**Probable cysteine desulfurase (SAOUHSC_00849) in Staphylococcus aureus [Q2FZY5]**

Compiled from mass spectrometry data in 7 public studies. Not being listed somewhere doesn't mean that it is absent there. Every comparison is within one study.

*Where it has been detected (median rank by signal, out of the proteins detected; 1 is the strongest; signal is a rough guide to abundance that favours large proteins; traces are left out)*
• cultured cells — no. 460 of 1500 (6 studies, 380 to 480)

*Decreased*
• A549 cell infection environment vs TSB medium [ciprofloxacin-resistant Staphylococcus aureus (strain NCTC 8325 background)]: 1.6x (n=3)
• A549 cell infection environment vs TSB medium [ciprofloxacin-sensitive Staphylococcus aureus (strain NCTC 8325 background)]: 1.7x (n=3)
• monensin-resistant mutant 2 vs susceptible parent strain [Staphylococcus aureus USA300 JE2 strains grown in Mueller-Hinton broth]: 1.4x (n=2)
• monensin-resistant mutant 4 vs susceptible parent strain [Staphylococcus aureus USA300 JE2 strains grown in Mueller-Hinton broth]: 1.6x (n=2)

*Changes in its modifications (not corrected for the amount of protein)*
• S382 phosphorylation (Q2FZY5): acidic pH 5.5 vs pH 7.4, wild type [Staphylococcus aureus NCTC 8325 cells]: 2.9x lower (n=4)